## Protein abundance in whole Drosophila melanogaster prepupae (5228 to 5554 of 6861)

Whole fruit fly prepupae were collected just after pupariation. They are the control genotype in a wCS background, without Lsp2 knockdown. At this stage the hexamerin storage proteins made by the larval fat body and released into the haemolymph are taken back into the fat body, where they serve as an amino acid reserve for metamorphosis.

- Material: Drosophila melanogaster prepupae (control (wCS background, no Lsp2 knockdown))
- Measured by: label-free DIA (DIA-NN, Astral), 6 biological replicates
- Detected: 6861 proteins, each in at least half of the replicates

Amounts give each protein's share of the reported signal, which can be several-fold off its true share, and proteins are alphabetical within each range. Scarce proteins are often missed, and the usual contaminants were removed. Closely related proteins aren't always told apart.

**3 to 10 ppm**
- Abca3 ATP binding cassette subfamily A, isoform C
- Act88F Actin, indirect flight muscle
- Ag5r Antigen 5-related, isoform A
- ago F-box/WD repeat-containing protein 7
- AkhR Adipokinetic hormone receptor, isoform C
- Alp12 alkaline phosphatase
- alpha-Est8 Carboxylic ester hydrolase
- Alr Sulfhydryl oxidase
- Als2 Alsin homolog
- anon-EST:Posey170 Uncharacterized protein, isoform E
- anon-WO0107627.3 RE46159p
- anon-WO0140519.252 GH13848p
- Apc APC-like, isoform A
- Atg1 Autophagy-related 1, isoform B
- Atg10 Ubiquitin-like-conjugating enzyme ATG10
- Atg6 Beclin-1-like protein
- ath ATP-dependent RNA helicase DHX33
- babo receptor protein serine/threonine kinase
- bbx Bobby sox
- BcDNA:AT02070 Uncharacterized protein, isoform E
- BcDNA:AT30027 FI08349p
- BcDNA:GH22993 Elongation of very long chain fatty acids protein
- BcDNA:RE07994 Nucleolar protein 16
- beat-IIIc Beaten path IIIc, isoform A
- BEST:LD10347 LD10347p
- Blos3 Biogenesis of lysosome-related organelles complex 1 subunit 3
- BORCS5 BLOC-1-related complex subunit 5
- Brms1 BRMS1 transcriptional repressor
- BubR1 Bub1-related kinase
- c-SPH94 Peptidase S1 domain-containing protein
- C3G Guanine nucleotide-releasing factor 2
- CAHbeta Carbonic anhydrase
- CARPB Carbonic anhydrase-related protein B, isoform A
- cDIP Common Dpr-interacting protein
- CenB1A Centaurin beta 1A
- Cep97 Dynein axonemal assembly factor 1 homolog
- CG10020 Uncharacterized protein, isoform E
- CG10857 GH21062p
- CG11141 WD repeat-containing protein CG11141
- CG13335 GEO02102p1
- CG13886 LD06737p1
- CG14230 Probable RNA-binding protein CG14230
- CG15607 Uncharacterized protein, isoform C
- CG15774 FI04818p
- CG17159 RE57644p
- CG18661 UPF0585 protein CG18661
- CG33334 Uncharacterized protein, isoform B
- CG4622 Zinc finger CCHC domain-containing protein 8 homolog
- CG5181 SOSS complex subunit B homolog
- CG5741 Uncharacterized protein, isoform G
- CG5995 LD37276p
- CG6550 Threonylcarbamoyladenosine tRNA methylthiotransferase
- CG7194 Cyclic GMP-AMP synthase-like protein
- cg7879 FI22004p1
- CG9213 CWF19-like protein 2 homolog
- CG9288 COX assembly mitochondrial protein
- CG9801 PP2C-like domain-containing protein CG9801
- Chi CHIP
- ckn Caskin, isoform D
- Cln7 Cln7, isoform A
- Cog7 Conserved oligomeric Golgi complex subunit 7
- Cpr64Ab Cuticular protein 64Ab
- Cpr78Ca Cuticular protein 78Ca
- CT15357 RE54577p
- CT42388 LD08641p
- CycH Cyclin-H
- Cyp304a1 Probable cytochrome P450 304a1
- Cyp318a1 Probable cytochrome P450 318a1
- Cyp6a18 Probable cytochrome P450 6a18
- Cyp6a22 Cytochrome P450 6a22
- Cyp6u1 Probable cytochrome P450 6u1
- da Protein daughterless
- DAAM Dishevelled associated activator of morphogenesis, isoform D
- Daao2 D-amino acid oxidase 2, isoform B
- dbe KRR1 small subunit processome component homolog
- defl Integrator complex subunit 7
- dgt6 Augmin complex subunit dgt6
- Dh44 Diuretic hormone 44, isoform A
- Dlip2 Dorsal interacting protein 2
- dmCG14767 Lysosomal-associated transmembrane protein
- Dmel\CG10062 FXNA-like protease
- Dmel\CG10804 Transporter
- Dmel\CG10907 Spliceosome-associated protein CWC27 homolog
- Dmel\CG10911 RE12410p
- Dmel\CG11069 LD11139p
- Dmel\CG11562 GEO07775p1
- Dmel\CG11905 Uncharacterized protein, isoform L
- Dmel\CG11920 FI08810p
- Dmel\CG12106 COMM domain-containing protein 3
- Dmel\CG12115 CG8661 protein
- Dmel\CG12123 GH02722p
- Dmel\CG13023 Uncharacterized protein, isoform A
- Dmel\CG13040 MIP30038p
- Dmel\CG13384 Uncharacterized protein, isoform D
- Dmel\CG13933 LD18443p
- Dmel\CG13994 E3 ubiquitin-protein ligase PPP1R11
- Dmel\CG14196 IP13170p
- Dmel\CG14442 SD08871p
- Dmel\CG15117 Beta-glucuronidase
- Dmel\CG15160 FI24106p1
- Dmel\CG15317 IP06839p
- Dmel\CG15544 LP06141p
- Dmel\CG15747 FI21110p1
- Dmel\CG16700 FI17861p1
- Dmel\CG16749 RE08710p
- Dmel\CG16903 LD24704p
- Dmel\CG17002 Uncharacterized protein, isoform D
- Dmel\CG17068 LP10161p
- Dmel\CG17187 DnaJ homolog subfamily C member 17
- Dmel\CG1750 Methionyl-tRNA formyltransferase, mitochondrial
- Dmel\CG17738 GEO07177p1
- Dmel\CG18179 RE53819p
- Dmel\CG1847 Uncharacterized protein, isoform D
- Dmel\CG18787 Nucleoporin NUP42
- Dmel\CG1888 RE61424p
- Dmel\CG1965 LD29489p
- Dmel\CG2260 LD41718p
- Dmel\CG2519 Uncharacterized protein, isoform B
- Dmel\CG2887 AT19485p
- Dmel\CG30015 Uncharacterized protein, isoform F
- Dmel\CG30094 RE31204p
- Dmel\CG30288 RT07670p
- Dmel\CG31676 GEO08323p1
- Dmel\CG32196 gamma-glutamylcyclotransferase
- Dmel\CG33127 IP10114p
- Dmel\CG33965 RT07682p
- Dmel\CG34325 MIP06432p1
- Dmel\CG34454 Kazal-like domain-containing protein
- Dmel\CG3589 Peroxisomal leader peptide-processing protease
- Dmel\CG3655 Glycosyltransferase family 92 protein
- Dmel\CG3744 Uncharacterized protein, isoform D
- Dmel\CG3823 GH10083p
- Dmel\CG4080 LD02310p
- Dmel\CG4287 GH08991p
- Dmel\CG43394 Uncharacterized protein, isoform B
- Dmel\CG44014 Uncharacterized protein
- Dmel\CG46466 Uncharacterized protein, isoform A
- Dmel\CG4734 CG4734 protein
- Dmel\CG4806 LD27920p
- Dmel\CG4995 Uncharacterized protein, isoform C
- Dmel\CG5026 LD06050p
- Dmel\CG5191 IP13792p
- Dmel\CG5850 Transmembrane protein 184C
- Dmel\CG5921 Uncharacterized protein, isoform C
- Dmel\CG6484 GH21490p
- Dmel\CG7239 RE17389p
- Dmel\CG7289 LD12115p
- Dmel\CG7600 Protein FAM91A1
- Dmel\CG7685 Uncharacterized protein, isoform B
- Dmel\CG7706 FHA domain-containing protein
- Dmel\CG7728 LD38375p
- Dmel\CG7785 RE37682p
- Dmel\CG7943 SD08549p
- Dmel\CG8010 LD24910p
- Dmel\CG8028 Uncharacterized protein, isoform C
- Dmel\CG8097 RE16047p
- Dmel\CG8180 Uncharacterized protein, isoform B
- Dmel\CG8360 Cytidine deaminase
- Dmel\CG8516 Uncharacterized protein
- Dmel\CG9067 Trafficking protein particle complex subunit 2-like protein
- Dmel\CG9616 Serine protease gd N-terminal domain-containing protein
- Dmel\CG9626 Uncharacterized protein, isoform D
- Dmel\CG9727 Uncharacterized protein, isoform B
- Dmel\CG9813 Uncharacterized protein, isoform G
- Dmel\CG9945 DDB1- and CUL4-associated factor 11 homolog
- Dmel\CG9986 LD27564p
- dome Cytokine receptor
- Drice Caspase drICE
- ds Protein dachsous
- DSCR3 Vacuolar protein sorting-associated protein 26C
- dsd Distracted, isoform B
- dtn Detonator, isoform B
- Duox Dual oxidase
- Dus1 tRNA-dihydrouridine(16/17) synthase
- e(y)2 Enhancer of yellow 2 transcription factor
- E2f2 Transcription factor E2F2
- Eaat1 Amino acid transporter
- Eaf6 Chromatin modification-related protein MEAF6
- EB-SUN FI16628p1
- Edg78E Pupal cuticle protein Edg-78E
- EMSY BRCA2-interacting transcriptional repressor EMSY
- Eogt EGF domain-specific O-linked N-acetylglucosamine transferase
- Exn Ephexin, isoform D
- Fanci Fanconi anemia group I protein homolog
- FBXL8 FI05230p
- fest Wurstfest, isoform B
- Fsn F-box/SPRY domain-containing protein 1
- fwe Calcium channel flower
- GalT4 LD29807p
- GatC Glutamyl-tRNA(Gln) amidotransferase subunit C, mitochondrial
- Gdap1 Gdap1, isoform C
- Gle1 mRNA export factor Gle1
- Glut4EF Glucose transporter 4 enhancer factor, isoform G
- Golgin104 Golgin 104
- GstD6 Glutathione S-transferase D6
- hiw E3 ubiquitin-protein ligase highwire
- htl Fibroblast growth factor receptor homolog 1
- Ibf1 Insulator binding factor 1, isoform A
- Icmt Protein-S-isoprenylcysteine O-methyltransferase
- Idit RE70324p
- ITP Ion transport peptide, isoform C
- jeb GH16255p
- Jhbp12 Juvenile hormone binding protein 12
- JTBR DJTB-like protein
- Kdm2 JmjC domain-containing histone demethylation protein 1
- kermit GH21964p
- kin17 FI03293p
- KLHL18 Kelch-like protein diablo
- knk Knickkopf
- kon Kon-tiki, isoform B
- LD30049 LD30049p
- Liprin-beta AT31531p
- MED1 Mediator of RNA polymerase II transcription subunit 1
- MED11 Mediator of RNA polymerase II transcription subunit 11
- MED19 Mediator of RNA polymerase II transcription subunit 19
- MED8 Mediator of RNA polymerase II transcription subunit 8
- Megf8 Multiple EGF like domains 8, isoform B
- meigo Solute carrier family 35 member B1 homolog
- MESR4 Misexpression suppressor of ras 4, isoform C
- Mettl9 GH17155p
- Miga Mitoguardin
- Mnr GH09530p
- Mnt Mnt, isoform F
- MrgBP MRG/MORF4L binding protein
- mri AT10158p
- Mrp4 Multidrug resistance protein 4
- mRpL54 Large ribosomal subunit protein mL54
- mtTFB1 Dimethyladenosine transferase 1, mitochondrial
- Muted Biogenesis of lysosome-related organelles complex 1 subunit 5
- Naa80 N-alpha-acetyltransferase 80
- Naam nicotinamidase
- Nct Nicastrin
- ND-51L1 NADH dehydrogenase [ubiquinone] flavoprotein 1, mitochondrial
- Nelf-A Negative elongation factor A
- Nep4 Neprilysin-4
- NEST:bs33f03 GPN-loop GTPase 3
- ninaD FI02050p
- NLaz Neural lazarillo, isoform B
- nmdyn-D6 Nucleoside diphosphate kinase
- Nsun6 FI01826p
- Nubpl Iron-sulfur cluster transfer protein Nubpl
- nuf Nuclear fallout, isoform G
- oaf Out at first protein
- Oatp30B Organic anion transporting polypeptide 30B, isoform D
- Obp56b Odorant-binding protein 56b
- p38a Mitogen-activated protein kinase p38a
- par-6 LD29223p
- PEK Eukaryotic translation initiation factor 2-alpha kinase
- Pex23 Tectonin beta-propeller repeat-containing protein
- ph-p Polyhomeotic-proximal chromatin protein
- PhLP1 Phosducin-like protein 1
- Pnn Pinin, isoform B
- Polr1C DNA-directed RNA polymerases I and III subunit RPAC1
- Polr2J DNA-directed RNA polymerase II subunit RPB11
- Pomp GEO05038p1
- PRAS40 LOBE
- prel Protein preli-like
- pths ATP-dependent RNA helicase DDX47
- Ptip PAX transcription activation domain interacting protein
- Pvf1 PDGF-and VEGF-related factor 1, isoform B
- Rad60 DNA repair protein Rad60
- RasGAP1 GTPase-activating protein
- rdx Protein roadkill
- Rgp1 Uncharacterized protein, isoform D
- RhoGAP19D Rho GTPase activating protein at 19D, isoform C
- Rif1 Telomere-associated protein RIF1
- RNaseZ Ribonuclease Z, mitochondrial
- Roc1a RING-box protein 1A
- S2P Membrane-bound transcription factor site-2 protease
- Saf6 SAGA factor-like TAF6
- Sag1 Uncharacterized protein, isoform A
- SCAP Sterol regulatory element-binding protein cleavage-activating protein
- Sema5c Semaphorin 5c
- Set1 Histone-lysine N-methyltransferase SETD1
- Sf3a2 Splicing factor 3A subunit 2
- Sfp26Ad HDC01001
- Sgs3 Salivary glue protein Sgs-3
- Sid IP21418p
- side-IV Sidestep IV, isoform C
- sip2 Septin interacting protein 2, isoform C
- Sirt1 NAD-dependent histone deacetylase sirtuin-1
- slpr mitogen-activated protein kinase kinase kinase
- Smyd4-2 RE32936p
- SmydA-8 SET domain-containing protein SmydA-8, isoform A
- Snapin SNAPIN protein homolog
- sol Calpain-D
- sosie RE05274p
- SP87 Peptidase S1 domain-containing protein
- sphe trypsin
- Spn42Dd Serine protease inhibitor 42Dd
- Spn47C GH18514p
- spri Protein sprint
- Sptz Zinc finger FYVE domain-containing protein 26 homolog
- Srp9 Signal recognition particle 9 kDa protein
- ssp LD31163p
- ssp2 LD42058p
- Stacl Stac-like, isoform X
- Su(z)2 Protein suppressor 2 of zeste
- svp Steroid receptor seven-up, isoforms B/C
- SWIP WASH complex subunit 4
- Syx16 Syntaxin 16
- TBC1D5 GH10459p
- Ten-a Teneurin-a
- TfIIEbeta Transcription initiation factor IIE subunit beta
- timeout Timeout
- Tk Tachykinins
- Tom5 RH17559p
- Tre1 Protein trapped in endoderm-1
- Trpml SD02261p
- Tsen2 tRNA-intron lyase
- tsl Torso-like protein
- Tsp5D Tetraspanin
- Tsp74F Tetraspanin
- Twdlbeta Tweedlebeta
- tyn RE15579p
- Usp32 Ubiquitin carboxyl-terminal hydrolase 32
- Vlet COMM domain-containing protein 10 homolog Vlet
- Vps25 Vacuolar protein-sorting-associated protein 25
- Vps33B Vacuolar protein sorting 33B
- Vps51 Vacuolar protein sorting-associated protein 51 homolog
- yellow-e2 Bee-milk protein
- yrt Yurt delta
- z Regulatory protein zeste
- Zdhhc8 Palmitoyltransferase ZDHHC8
- Zmynd10 Zinc finger MYND domain-containing protein 10 homolog
- ZnT35C Zinc transporter 35C, isoform B
- ZnT86D LD23375p